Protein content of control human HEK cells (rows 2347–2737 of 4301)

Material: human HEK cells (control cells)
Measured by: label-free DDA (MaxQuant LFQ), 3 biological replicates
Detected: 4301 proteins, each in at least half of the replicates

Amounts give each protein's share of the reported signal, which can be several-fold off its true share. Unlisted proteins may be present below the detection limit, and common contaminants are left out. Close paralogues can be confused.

rank,gene,name,amount (ppm),detected_in
2347,EXOSC3,Exosome complex component RRP40,67,3/3
2348,GINS4,DNA replication complex GINS protein SLD5,66,3/3
2349,MCU,"Calcium uniporter protein, mitochondrial",66,3/3
2350,TYMS,Thymidylate synthase,66,3/3
2351,SEC23B,Protein transport protein Sec23B,66,3/3
2352,EMC8,ER membrane protein complex subunit 8,66,3/3
2353,ADD3,Gamma-adducin,66,3/3
2354,DSG2,Desmoglein-2,66,3/3
2355,POLR1D,DNA-directed RNA polymerases I and III subunit RPAC2,66,3/3
2356,LIMA1,LIM domain and actin-binding protein 1,66,3/3
2357,CCDC51,Mitochondrial potassium channel,66,3/3
2358,STXBP3,Syntaxin-binding protein 3,66,3/3
2359,ZNF598,E3 ubiquitin-protein ligase ZNF598,66,3/3
2360,MRPS24,Small ribosomal subunit protein uS3m,66,3/3
2361,SLC25A21,Mitochondrial 2-oxodicarboxylate carrier,66,3/3
2362,NEK9,Serine/threonine-protein kinase Nek9,66,3/3
2363,OXSR1,Serine/threonine-protein kinase OSR1,66,3/3
2364,UBLCP1,Ubiquitin-like domain-containing CTD phosphatase 1,66,3/3
2365,CHAMP1,Chromosome alignment-maintaining phosphoprotein 1,66,3/3
2366,CUL3,Cullin-3,66,3/3
2367,PUM1,Pumilio homolog 1,66,3/3
2368,BAIAP2L1,BAR/IMD domain-containing adapter protein 2-like 1,66,3/3
2369,SMNDC1,Survival of motor neuron-related-splicing factor 30,66,3/3
2370,RELA,Transcription factor p65,66,3/3
2371,SNW1,SNW domain-containing protein 1,65,3/3
2372,GOPC,Golgi-associated PDZ and coiled-coil motif-containing protein,65,3/3
2373,MFSD10,Major facilitator superfamily domain-containing protein 10,65,3/3
2374,UBR7,Putative E3 ubiquitin-protein ligase UBR7,65,3/3
2375,GNAQ,Guanine nucleotide-binding protein G(q) subunit alpha,65,3/3
2376,GFUS,GDP-L-fucose synthase,65,3/3
2377,ESF1,ESF1 homolog,65,3/3
2378,MAD1L1,Mitotic spindle assembly checkpoint protein MAD1,65,3/3
2379,DCTD,Deoxycytidylate deaminase,65,3/3
2380,SELENOF,Selenoprotein F,65,3/3
2381,KDM3B,Lysine-specific demethylase 3B,65,3/3
2382,CLASP2,CLIP-associating protein 2,65,3/3
2383,WDR3,WD repeat-containing protein 3,65,3/3
2384,DUSP3,Dual specificity protein phosphatase 3,65,3/3
2385,CDC73,Parafibromin,65,3/3
2386,SNAP23,Synaptosomal-associated protein 23,65,3/3
2387,RBM10,RNA-binding protein 10,65,3/3
2388,ARHGAP17,Rho GTPase-activating protein 17,64,3/3
2389,SMPD4,Sphingomyelin phosphodiesterase 4,64,3/3
2390,SRPK1,SRSF protein kinase 1,64,3/3
2391,EPPK1,Epiplakin,64,3/3
2392,PDCD11,Protein RRP5 homolog,64,3/3
2393,ASPH,Aspartyl/asparaginyl beta-hydroxylase,64,3/3
2394,NFXL1,NF-X1-type zinc finger protein NFXL1,64,3/3
2395,SRPRA,Signal recognition particle receptor subunit alpha,64,3/3
2396,PITPNA,Phosphatidylinositol transfer protein alpha isoform,64,3/3
2397,ZFR,Zinc finger RNA-binding protein,64,3/3
2398,DNASE2,Deoxyribonuclease-2-alpha,64,3/3
2399,HMGCS1,"Hydroxymethylglutaryl-CoA synthase, cytoplasmic",64,3/3
2400,MRPS21,Small ribosomal subunit protein bS21m,64,3/3
2401,ARIH1,E3 ubiquitin-protein ligase ARIH1,64,3/3
2402,RPUSD3,Mitochondrial mRNA pseudouridine synthase RPUSD3,64,3/3
2403,GAMT,Guanidinoacetate N-methyltransferase,64,3/3
2404,POMK,Protein O-mannose kinase,64,3/3
2405,REEP4,Receptor expression-enhancing protein 4,64,3/3
2406,QRICH1,Transcriptional regulator QRICH1,64,3/3
2407,GLMN,Glomulin,64,3/3
2408,ASCC3,Activating signal cointegrator 1 complex subunit 3,64,3/3
2409,SPC24,Kinetochore protein Spc24,64,3/3
2410,BLVRB,Flavin reductase (NADPH),64,3/3
2411,UQCR10,Cytochrome b-c1 complex subunit 9,63,3/3
2412,LAMB1,Laminin subunit beta-1,63,3/3
2413,PPP2R5C,Serine/threonine-protein phosphatase 2A 56 kDa regulatory subunit gamma isoform,63,3/3
2414,TTC5,Tetratricopeptide repeat protein 5,63,2/3
2415,ABI1,Abl interactor 1,63,3/3
2416,DPH1,2-(3-amino-3-carboxypropyl)histidine synthase subunit 1,63,3/3
2417,CHD1L,Chromodomain-helicase-DNA-binding protein 1-like,63,3/3
2418,ATP6AP1,V-type proton ATPase subunit S1,63,3/3
2419,MRPL48,Large ribosomal subunit protein mL48,63,3/3
2420,DNAJA3,"DnaJ homolog subfamily A member 3, mitochondrial",63,3/3
2421,PIR,Pirin,63,3/3
2422,GPX1,Glutathione peroxidase 1,63,3/3
2423,NSA2,Ribosome biogenesis protein NSA2 homolog,63,3/3
2424,DHTKD1,2-oxoadipate dehydrogenase complex component E1,63,3/3
2425,ACTR1B,Beta-centractin,63,3/3
2426,GPHN,Gephyrin,63,3/3
2427,ARPP19,cAMP-regulated phosphoprotein 19,63,3/3
2428,MRPL17,Large ribosomal subunit protein bL17m,63,3/3
2429,VRK1,Serine/threonine-protein kinase VRK1,63,3/3
2430,GOLT1B,Vesicle transport protein GOT1B,63,3/3
2431,PLXNB2,Plexin-B2,63,3/3
2432,WBP2,WW domain-binding protein 2,63,3/3
2433,TMA16,Translation machinery-associated protein 16,63,3/3
2434,RRS1,Ribosome biogenesis regulatory protein homolog,63,3/3
2435,RPRD2,Regulation of nuclear pre-mRNA domain-containing protein 2,63,3/3
2436,RABGGTB,Geranylgeranyl transferase type-2 subunit beta,63,3/3
2437,RPP40,Ribonuclease P protein subunit p40,63,3/3
2438,VPS51,Vacuolar protein sorting-associated protein 51 homolog,63,3/3
2439,MAP2K2,Dual specificity mitogen-activated protein kinase kinase 2,63,3/3
2440,MGME1,Mitochondrial genome maintenance exonuclease 1,63,3/3
2441,POLR1B,DNA-directed RNA polymerase I subunit RPA2,63,3/3
2442,SUPT4H1,Transcription elongation factor SPT4,62,3/3
2443,BID,BH3-interacting domain death agonist,62,3/3
2444,IRS2,Insulin receptor substrate 2,62,3/3
2445,DNAJC10,DnaJ homolog subfamily C member 10,62,3/3
2446,WLS,Protein wntless homolog,62,3/3
2447,FDFT1,Squalene synthase,62,3/3
2448,RNF220,E3 ubiquitin-protein ligase RNF220,62,3/3
2449,CAMK1,Calcium/calmodulin-dependent protein kinase type 1,62,3/3
2450,POLR2K,"DNA-directed RNA polymerases I, II, and III subunit RPABC4",62,3/3
2451,MOB4,MOB-like protein phocein,62,3/3
2452,IQGAP2,Ras GTPase-activating-like protein IQGAP2,62,3/3
2453,GLRX,Glutaredoxin-1,62,3/3
2454,RAD21,Double-strand-break repair protein rad21 homolog,62,3/3
2455,RAB9A,Ras-related protein Rab-9A,62,3/3
2456,ANAPC2,Anaphase-promoting complex subunit 2,62,3/3
2457,LAGE3,EKC/KEOPS complex subunit LAGE3,62,3/3
2458,EXOSC10,Exosome complex component 10,62,3/3
2459,CDC16,Cell division cycle protein 16 homolog,62,3/3
2460,AP1M1,AP-1 complex subunit mu-1,62,3/3
2461,EPS15,Epidermal growth factor receptor substrate 15,62,3/3
2462,UBFD1,Ubiquitin domain-containing protein UBFD1,62,3/3
2463,UNG,Uracil-DNA glycosylase,61,3/3
2464,C1orf122,Uncharacterized protein C1orf122,61,3/3
2465,OXA1L,Mitochondrial inner membrane protein OXA1L,61,3/3
2466,ME1,NADP-dependent malic enzyme,61,3/3
2467,CIAO1,Probable cytosolic iron-sulfur protein assembly protein CIAO1,61,3/3
2468,TPD52L1,Tumor protein D53,61,3/3
2469,LEO1,RNA polymerase-associated protein LEO1,61,3/3
2470,PLRG1,Pleiotropic regulator 1,61,3/3
2471,KTI12,Protein KTI12 homolog,61,3/3
2472,MCAT,"Malonyl-CoA-acyl carrier protein transacylase, mitochondrial",61,3/3
2473,ESYT2,Extended synaptotagmin-2,61,3/3
2474,ACSL4,Long-chain-fatty-acid--CoA ligase 4,61,3/3
2475,ABHD11,sn-1-specific diacylglycerol lipase ABHD11,61,3/3
2476,CORO7,Coronin-7,61,3/3
2477,CCNB1,G2/mitotic-specific cyclin-B1,61,3/3
2478,RHOT2,Mitochondrial Rho GTPase 2,61,3/3
2479,RIC8A,Chaperone Ric-8A,61,3/3
2480,NUP35,Nucleoporin NUP35,61,3/3
2481,ASH2L,Set1/Ash2 histone methyltransferase complex subunit ASH2,61,3/3
2482,USP24,Ubiquitin carboxyl-terminal hydrolase 24,61,3/3
2483,ARFGAP1,ADP-ribosylation factor GTPase-activating protein 1,61,3/3
2484,IRF2BP1,Interferon regulatory factor 2-binding protein 1,61,3/3
2485,STXBP2,Syntaxin-binding protein 2,61,3/3
2486,INTS9,Integrator complex subunit 9,61,3/3
2487,YEATS4,YEATS domain-containing protein 4,61,3/3
2488,RCC1L,RCC1-like G exchanging factor-like protein,61,3/3
2489,ACSS1,"Acetyl-coenzyme A synthetase 2-like, mitochondrial",61,3/3
2490,CTNND1,Catenin delta-1,60,3/3
2491,GBE1,"1,4-alpha-glucan-branching enzyme",60,3/3
2492,NUP188,Nucleoporin NUP188,60,3/3
2493,TUBGCP3,Gamma-tubulin complex component 3,60,3/3
2494,QTRT2,Queuine tRNA-ribosyltransferase accessory subunit 2,60,3/3
2495,FKBP15,FK506-binding protein 15,60,3/3
2496,GADD45GIP1,Large ribosomal subunit protein mL64,60,3/3
2497,SLC33A1,Acetyl-coenzyme A transporter 1,60,3/3
2498,AAGAB,Alpha- and gamma-adaptin-binding protein p34,60,3/3
2499,RHOG,Rho-related GTP-binding protein RhoG,60,3/3
2500,MRPL30,Large ribosomal subunit protein uL30m,60,2/3
2501,DDX52,Probable ATP-dependent RNA helicase DDX52,60,3/3
2502,AP1G1,AP-1 complex subunit gamma-1,60,3/3
2503,SNX27,Sorting nexin-27,60,3/3
2504,TMEM11,"Transmembrane protein 11, mitochondrial",60,3/3
2505,RAC3,Ras-related C3 botulinum toxin substrate 3,60,3/3
2506,HAGH,"Hydroxyacylglutathione hydrolase, mitochondrial",60,3/3
2507,TAF5L,TAF5-like RNA polymerase II p300/CBP-associated factor-associated factor 65 kDa subunit 5L,60,3/3
2508,ELMOD2,ELMO domain-containing protein 2,60,3/3
2509,MRPL43,Large ribosomal subunit protein mL43,60,3/3
2510,NDUFB3,NADH dehydrogenase [ubiquinone] 1 beta subcomplex subunit 3,60,3/3
2511,MIER1,Mesoderm induction early response protein 1,60,3/3
2512,SYNE2,Nesprin-2,60,3/3
2513,HMGN2/HMGN3,Non-histone chromosomal protein HMG-17,60,3/3
2514,ERAL1,"GTPase Era, mitochondrial",60,3/3
2515,COMMD8,COMM domain-containing protein 8,60,3/3
2516,ALDH1L2,Mitochondrial 10-formyltetrahydrofolate dehydrogenase,60,3/3
2517,CNOT1,CCR4-NOT transcription complex subunit 1,60,3/3
2518,ACADS,"Short-chain specific acyl-CoA dehydrogenase, mitochondrial",60,3/3
2519,RBM7,RNA-binding protein 7,59,3/3
2520,FASTKD2,"FAST kinase domain-containing protein 2, mitochondrial",59,3/3
2521,POLR1G,DNA-directed RNA polymerase I subunit RPA34,59,3/3
2522,CLCC1,Chloride channel CLIC-like protein 1,59,3/3
2523,GCA,Grancalcin,59,3/3
2524,RSU1,Ras suppressor protein 1,59,3/3
2525,DHX36,ATP-dependent DNA/RNA helicase DHX36,59,3/3
2526,NFU1,"NFU1 iron-sulfur cluster scaffold homolog, mitochondrial",59,3/3
2527,EXOSC8,Exosome complex component RRP43,59,3/3
2528,MEAK7,MTOR-associated protein MEAK7,59,3/3
2529,GNS,N-acetylglucosamine-6-sulfatase,59,3/3
2530,TSR2,Pre-rRNA-processing protein TSR2 homolog,59,3/3
2531,ZNF638,Zinc finger protein 638,59,3/3
2532,YIPF6,Protein YIPF6,59,3/3
2533,CD2BP2,CD2 antigen cytoplasmic tail-binding protein 2,59,3/3
2534,KIF11,Kinesin-like protein KIF11,59,3/3
2535,CAST,Calpastatin,59,3/3
2536,CTNNA1,Catenin alpha-1,59,3/3
2537,FNTA,Protein farnesyltransferase/geranylgeranyltransferase type-1 subunit alpha,59,3/3
2538,CLN6,Ceroid-lipofuscinosis neuronal protein 6,59,3/3
2539,ZW10,Centromere/kinetochore protein zw10 homolog,59,3/3
2540,DAXX,Death domain-associated protein 6,59,3/3
2541,MMTAG2,Multiple myeloma tumor-associated protein 2,59,3/3
2542,OXSM,"3-oxoacyl-[acyl-carrier-protein] synthase, mitochondrial",59,3/3
2543,EHD4,EH domain-containing protein 4,59,3/3
2544,ZC3H14,Zinc finger CCCH domain-containing protein 14,59,3/3
2545,MAD2L1,Mitotic spindle assembly checkpoint protein MAD2A,59,3/3
2546,FSD1,Fibronectin type III and SPRY domain-containing protein 1,58,3/3
2547,PUM3,Pumilio homolog 3,58,3/3
2548,NXF1,Nuclear RNA export factor 1,58,3/3
2549,EXOC3,Exocyst complex component 3,58,3/3
2550,CHID1,Chitinase domain-containing protein 1,58,3/3
2551,GINS2,DNA replication complex GINS protein PSF2,58,3/3
2552,CRELD1,Protein disulfide isomerase CRELD1,58,3/3
2553,PPOX,Protoporphyrinogen oxidase,58,3/3
2554,MORF4L1,Mortality factor 4-like protein 1,58,3/3
2555,UQCC1,Ubiquinol-cytochrome c reductase complex assembly factor 1,58,3/3
2556,TDRKH,Tudor and KH domain-containing protein,58,3/3
2557,PTBP3,Polypyrimidine tract-binding protein 3,58,3/3
2558,COG4,Conserved oligomeric Golgi complex subunit 4,58,3/3
2559,NOB1,RNA-binding protein NOB1,58,3/3
2560,STX18,Syntaxin-18,58,3/3
2561,SMARCC2,SWI/SNF complex subunit SMARCC2,58,3/3
2562,TCAF1,TRPM8 channel-associated factor 1,58,3/3
2563,MTPAP,"Poly(A) RNA polymerase, mitochondrial",58,3/3
2564,LRWD1,Leucine-rich repeat and WD repeat-containing protein 1,58,3/3
2565,SBF1,Myotubularin-related protein 5,58,3/3
2566,RAD50,DNA repair protein RAD50,58,3/3
2567,APIP,Methylthioribulose-1-phosphate dehydratase,58,3/3
2568,ACP6,Lysophosphatidic acid phosphatase type 6,58,3/3
2569,MMAB,Corrinoid adenosyltransferase MMAB,58,3/3
2570,STAU1,Double-stranded RNA-binding protein Staufen homolog 1,58,3/3
2571,TYSND1,Peroxisomal leader peptide-processing protease,58,3/3
2572,MRPL33,Large ribosomal subunit protein bL33m,58,3/3
2573,ARFIP2,Arfaptin-2,58,3/3
2574,RBM17,Splicing factor 45,58,3/3
2575,AKR7A2,Aflatoxin B1 aldehyde reductase member 2,58,3/3
2576,HTT,Huntingtin,58,3/3
2577,SPRYD4,SPRY domain-containing protein 4,58,3/3
2578,ELOVL5,Very long chain fatty acid elongase 5,57,2/3
2579,DNAJC3,DnaJ homolog subfamily C member 3,57,3/3
2580,MRPS15,Small ribosomal subunit protein uS15m,57,3/3
2581,GNPAT,Dihydroxyacetone phosphate acyltransferase,57,3/3
2582,HAX1,HCLS1-associated protein X-1,57,3/3
2583,CCDC97,Coiled-coil domain-containing protein 97,57,3/3
2584,GTF2B,Transcription initiation factor IIB,57,3/3
2585,PPWD1,Peptidylprolyl isomerase domain and WD repeat-containing protein 1,57,3/3
2586,SIN3A,Paired amphipathic helix protein Sin3a,57,3/3
2587,PCYOX1L,Prenylcysteine oxidase 1-like,57,3/3
2588,TMEM115,Transmembrane protein 115,57,3/3
2589,TUBGCP2,Gamma-tubulin complex component 2,57,3/3
2590,YKT6,Synaptobrevin homolog YKT6,57,3/3
2591,DHX38,Pre-mRNA-splicing factor ATP-dependent RNA helicase PRP16,57,3/3
2592,CAPZA2,F-actin-capping protein subunit alpha-2,57,3/3
2593,SGPL1,Sphingosine-1-phosphate lyase 1,57,3/3
2594,KBTBD11,Kelch repeat and BTB domain-containing protein 11,57,3/3
2595,ORC2,Origin recognition complex subunit 2,56,3/3
2596,RING1,E3 ubiquitin-protein ligase RING1,56,3/3
2597,ERGIC3,Endoplasmic reticulum-Golgi intermediate compartment protein 3,56,3/3
2598,ABCF3,ATP-binding cassette sub-family F member 3,56,3/3
2599,EHD1,EH domain-containing protein 1,56,3/3
2600,BTAF1,TATA-binding protein-associated factor 172,56,3/3
2601,SMAP2,Stromal membrane-associated protein 2,56,3/3
2602,UQCC2,Ubiquinol-cytochrome c reductase complex assembly factor 2,56,3/3
2603,EHHADH,Peroxisomal bifunctional enzyme,56,3/3
2604,KIF2A,Kinesin-like protein KIF2A,56,3/3
2605,MRPS28,Small ribosomal subunit protein bS1m,56,3/3
2606,STAT1,Signal transducer and activator of transcription 1-alpha/beta,56,3/3
2607,CMC2,COX assembly mitochondrial protein 2 homolog,56,3/3
2608,PSMG2,Proteasome assembly chaperone 2,56,3/3
2609,CFAP20,Cilia- and flagella-associated protein 20,56,3/3
2610,ACBD5,Acyl-CoA-binding domain-containing protein 5,56,3/3
2611,RRBP1,Ribosome-binding protein 1,56,3/3
2612,LMF2,Lipase maturation factor 2,56,3/3
2613,GYG1,Glycogenin-1,56,3/3
2614,STK4,Serine/threonine-protein kinase 4,56,3/3
2615,PSMG3,Proteasome assembly chaperone 3,56,3/3
2616,C8orf33,UPF0488 protein C8orf33,56,3/3
2617,ZNF326,DBIRD complex subunit ZNF326,56,3/3
2618,CSRP2,Cysteine and glycine-rich protein 2,55,3/3
2619,UFD1,Ubiquitin recognition factor in ER-associated degradation protein 1,55,3/3
2620,LEMD3,Inner nuclear membrane protein Man1,55,3/3
2621,SEC16A,Protein transport protein Sec16A,55,3/3
2622,GLTP,Glycolipid transfer protein,55,3/3
2623,TP53I3,Quinone oxidoreductase PIG3,55,3/3
2624,SPAG7,Sperm-associated antigen 7,55,3/3
2625,C6orf120,UPF0669 protein C6orf120,55,3/3
2626,PPP2R1B,Serine/threonine-protein phosphatase 2A 65 kDa regulatory subunit A beta isoform,55,3/3
2627,VPS45,Vacuolar protein sorting-associated protein 45,55,3/3
2628,RRP9,U3 small nucleolar RNA-interacting protein 2,55,3/3
2629,MRPL57,Large ribosomal subunit protein mL63,55,3/3
2630,TIMM29,Mitochondrial import inner membrane translocase subunit Tim29,55,3/3
2631,UGT8,2-hydroxyacylsphingosine 1-beta-galactosyltransferase,55,3/3
2632,ATP2B1,Plasma membrane calcium-transporting ATPase 1,55,3/3
2633,PGP,Glycerol-3-phosphate phosphatase,55,3/3
2634,WDR48,WD repeat-containing protein 48,55,3/3
2635,GPKOW,G-patch domain and KOW motifs-containing protein,55,3/3
2636,CCDC12,Coiled-coil domain-containing protein 12,55,3/3
2637,ZYX,Zyxin,55,3/3
2638,TUBB4A,Tubulin beta-4A chain,55,3/3
2639,BLM,RecQ-like DNA helicase BLM,55,3/3
2640,CWC27,Spliceosome-associated protein CWC27 homolog,55,3/3
2641,SHPK,Sedoheptulokinase,55,3/3
2642,ATP13A1,Endoplasmic reticulum transmembrane helix translocase,55,3/3
2643,GIT1,ARF GTPase-activating protein GIT1,54,3/3
2644,NAA25,"N-alpha-acetyltransferase 25, NatB auxiliary subunit",54,3/3
2645,DNAJC2,DnaJ homolog subfamily C member 2,54,3/3
2646,TPX2,Targeting protein for Xklp2,54,3/3
2647,DNAAF10,Dynein axonemal assembly factor 10,54,3/3
2648,RNPS1,RNA-binding protein with serine-rich domain 1,54,3/3
2649,EARS2,"Nondiscriminating glutamyl-tRNA synthetase EARS2, mitochondrial",54,3/3
2650,RBM42,RNA-binding protein 42,54,3/3
2651,CHRAC1,Chromatin accessibility complex protein 1,54,3/3
2652,HLA-C,"HLA class I histocompatibility antigen, C alpha chain",54,3/3
2653,ATG4B,Cysteine protease ATG4B,54,3/3
2654,TOR1B,Torsin-1B,54,3/3
2655,PAF1,RNA polymerase II-associated factor 1 homolog,54,3/3
2656,TOR1A,Torsin-1A,54,3/3
2657,CNOT10,CCR4-NOT transcription complex subunit 10,54,3/3
2658,COPS7A,COP9 signalosome complex subunit 7a,54,3/3
2659,PRKCA,Protein kinase C alpha type,54,3/3
2660,RBM34,RNA-binding protein 34,54,3/3
2661,DHX57,Putative ATP-dependent RNA helicase DHX57,54,3/3
2662,GTF2F1,General transcription factor IIF subunit 1,54,3/3
2663,CIAO2B,Cytosolic iron-sulfur assembly component 2B,54,3/3
2664,POGLUT2,Protein O-glucosyltransferase 2,54,3/3
2665,PIK3C3,Phosphatidylinositol 3-kinase catalytic subunit type 3,54,3/3
2666,PIP4K2C,Phosphatidylinositol 5-phosphate 4-kinase type-2 gamma,54,3/3
2667,MOSPD2,Motile sperm domain-containing protein 2,54,3/3
2668,KIF23,Kinesin-like protein KIF23,54,3/3
2669,DHX40,Probable ATP-dependent RNA helicase DHX40,54,3/3
2670,TIMM10,Mitochondrial import inner membrane translocase subunit Tim10,54,3/3
2671,PYGB,"Glycogen phosphorylase, brain form",54,3/3
2672,STX4,Syntaxin-4,54,3/3
2673,ALKBH5,RNA demethylase ALKBH5,53,3/3
2674,MAP1S,Microtubule-associated protein 1S,53,3/3
2675,EML2,Echinoderm microtubule-associated protein-like 2,53,3/3
2676,ACOX1,Peroxisomal acyl-coenzyme A oxidase 1,53,3/3
2677,SLC27A2,Long-chain fatty acid transport protein 2,53,3/3
2678,CASP3,Caspase-3,53,3/3
2679,FERMT2,Fermitin family homolog 2,53,3/3
2680,PLEC,Plectin,53,3/3
2681,BRD3,Bromodomain-containing protein 3,53,3/3
2682,GINS3,DNA replication complex GINS protein PSF3,53,3/3
2683,CHMP5,Charged multivesicular body protein 5,53,3/3
2684,SMG1,Serine/threonine-protein kinase SMG1,53,2/3
2685,CAB39,Calcium-binding protein 39,53,3/3
2686,DDX24,ATP-dependent RNA helicase DDX24,53,3/3
2687,GOLGB1,Golgin subfamily B member 1,53,3/3
2688,MRRF,"Ribosome-recycling factor, mitochondrial",53,3/3
2689,RABGGTA,Geranylgeranyl transferase type-2 subunit alpha,53,3/3
2690,LGALSL,Galectin-related protein,53,3/3
2691,ACSF3,"Malonate--CoA ligase ACSF3, mitochondrial",53,3/3
2692,OSTF1,Osteoclast-stimulating factor 1,53,3/3
2693,ALAD,Delta-aminolevulinic acid dehydratase,53,3/3
2694,UTP4,U3 small nucleolar RNA-associated protein 4 homolog,53,3/3
2695,METTL3,N(6)-adenosine-methyltransferase catalytic subunit METTL3,53,3/3
2696,CASP7,Caspase-7,52,3/3
2697,ATP6V0D1,V-type proton ATPase subunit d 1,52,3/3
2698,VMP1,Vacuole membrane protein 1,52,3/3
2699,PPP1R12A,Protein phosphatase 1 regulatory subunit 12A,52,3/3
2700,GCFC2,Intron Large complex component GCFC2,52,3/3
2701,RNF20,E3 ubiquitin-protein ligase BRE1A,52,3/3
2702,BROX,BRO1 domain-containing protein BROX,52,3/3
2703,ZC3HC1,Zinc finger C3HC-type protein 1,52,3/3
2704,SPPL2A,Signal peptide peptidase-like 2A,52,3/3
2705,TSPAN6,Tetraspanin-6,52,3/3
2706,IPO11,Importin-11,52,3/3
2707,EIF1AD,Probable RNA-binding protein EIF1AD,52,3/3
2708,ALG1,Chitobiosyldiphosphodolichol beta-mannosyltransferase,52,3/3
2709,LGALS1,Galectin-1,52,3/3
2710,IST1,IST1 homolog,52,3/3
2711,ARMC6,Armadillo repeat-containing protein 6,52,3/3
2712,ACYP1,Acylphosphatase-1,52,3/3
2713,TXNL4A,Thioredoxin-like protein 4A,52,3/3
2714,NUDCD1,NudC domain-containing protein 1,52,3/3
2715,AP3M1,AP-3 complex subunit mu-1,52,3/3
2716,ERGIC1,Endoplasmic reticulum-Golgi intermediate compartment protein 1,52,3/3
2717,TPBG,Trophoblast glycoprotein,52,3/3
2718,PCCA,"Propionyl-CoA carboxylase alpha chain, mitochondrial",52,3/3
2719,CPS1,"Carbamoyl-phosphate synthase [ammonia], mitochondrial",52,3/3
2720,ERGIC2,Endoplasmic reticulum-Golgi intermediate compartment protein 2,52,3/3
2721,PEX19,Peroxisomal biogenesis factor 19,52,3/3
2722,ARPIN,Arpin,52,3/3
2723,RAP2B,Ras-related protein Rap-2b,51,3/3
2724,YES1,Tyrosine-protein kinase Yes,51,3/3
2725,SUOX,"Sulfite oxidase, mitochondrial",51,3/3
2726,FAM98A,Protein FAM98A,51,3/3
2727,GNL1,Guanine nucleotide-binding protein-like 1,51,3/3
2728,EPB41L3,Band 4.1-like protein 3,51,3/3
2729,ABCB10,"ATP-binding cassette sub-family B member 10, mitochondrial",51,3/3
2730,DHX29,ATP-dependent RNA helicase DHX29,51,3/3
2731,SMIM20,Small integral membrane protein 20,51,3/3
2732,BUD31,Protein BUD31 homolog,51,3/3
2733,GTF3C3,General transcription factor 3C polypeptide 3,51,3/3
2734,CPSF4,Cleavage and polyadenylation specificity factor subunit 4,51,2/3
2735,THOC7,THO complex subunit 7,51,3/3
2736,APOOL,MICOS complex subunit MIC27,51,3/3
2737,XRN1,5'-3' exoribonuclease 1,51,3/3